== Arabidopsis thaliana Fasciclin-like arabinogalactan protein 2 (FLA2) ==

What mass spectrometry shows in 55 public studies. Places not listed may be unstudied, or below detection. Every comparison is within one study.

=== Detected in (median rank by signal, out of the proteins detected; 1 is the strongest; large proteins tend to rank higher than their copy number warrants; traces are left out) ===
  leaf epidermis [#230 of 3700 (1 study)]
  leaf trichomes [#120 of 940 (1 study)]
  leaf epidermis (Arabidopsis thaliana with Fusarium graminearum) [#280 of 3600 (1 study)]
  seedling [#780 of 4900 (13 studies, middle half 570 to 1200)]
  rosette [#710 of 3800 (3 studies, 590 to 820)]
  whole plant [#880 of 4800 (4 studies, 190 to 910)]
  leaf [#740 of 2500 (13 studies, middle half 660 to 1100)]
  shoot [#1500 of 3700 (5 studies, 360 to 3600)]
  cultured cells [#2400 of 5100 (2 studies, 690 to 4000)]
  root [#2600 of 4800 (7 studies, 440 to 3700)]

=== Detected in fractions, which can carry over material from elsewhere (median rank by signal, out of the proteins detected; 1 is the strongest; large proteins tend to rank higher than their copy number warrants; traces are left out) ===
  hypocotyl, membranes [#31 of 910 (1 study)]
  hypocotyl, cytosol [#94 of 2900 (1 study)]
  root, plasma membrane [#120 of 4800 (1 study)]
  cultured cells, clathrin-coated vesicles [#110 of 3400 (1 study)]
  leaf apoplast, apoplastic fluid (Arabidopsis thaliana with Albugo laibachii) [#130 of 2000 (1 study)]
  leaf apoplast, apoplastic fluid (Arabidopsis thaliana with Albugo candida) [#190 of 2000 (1 study)]
  seedling, heat-stable proteome [#140 of 650 (1 study)]
  rosette, apoplast [#160 of 820 (1 study)]
  leaf apoplast, apoplastic fluid [#220 of 1400 (2 studies, 150 to 280)]
  leaf, apoplastic fluid [#240 of 1300 (1 study)]
  leaf, Golgi apparatus [#190 of 730 (1 study)]
  leaf, membranes [#330 of 2000 (2 studies, 260 to 400)]

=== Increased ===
  apoplastic cell wall-associated proteins extracted with CaCl2 from rosettes of Arabidopsis thaliana accession Col-0 | cold acclimation vs non-acclimated | 1.6-fold (n=4)
  seeds of Arabidopsis thaliana accession Col-0 | imbibed (48 h) vs after-ripened seeds, monosomal fraction | 4.7-fold (n=3)
  Arabidopsis thaliana Col-0 plants | carbon starvation vs control with carbon | 1.8-fold (n=4)
  Arabidopsis thaliana Col-0 plants | nitrogen starvation vs control with nitrogen | 2.6-fold (n=4)
  Arabidopsis thaliana plants | nitrogen starvation vs control with nitrogen, in atg5 knockout | 2-fold (n=4)
  Arabidopsis thaliana plants | nitrogen starvation vs control with nitrogen, in atg7 knockout | 2-fold (n=4)
  Arabidopsis thaliana plants | nitrogen starvation vs control with nitrogen, in atg8 nine-gene mutant | 1.7-fold (n=4)

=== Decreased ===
  leaves of Arabidopsis thaliana | amiNAA10 knockdown vs wild type | 1.8-fold (n=3)
  leaves of 28-day-old Arabidopsis thaliana plants | pNHP1 line vs wild type | 1.8-fold (n=3)
  leaves of 28-day-old Arabidopsis thaliana plants | pNHP2 line vs wild type | 2-fold (n=3)
  leaves of 5-week-old Arabidopsis thaliana Col-0 plants | 8 h high light vs normal light | 1.8-fold (n=4)
  rof1 rof2 double mutant Arabidopsis thaliana seedlings vs wild-type Arabidopsis thaliana seedlings | rof1 rof2 double mutant vs wild type, both at 22 °C | 1.7-fold (n=3)

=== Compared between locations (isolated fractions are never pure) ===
  Arabidopsis thaliana | purified trichomes vs trichome-depleted leaf | 3.8-fold higher (n=4)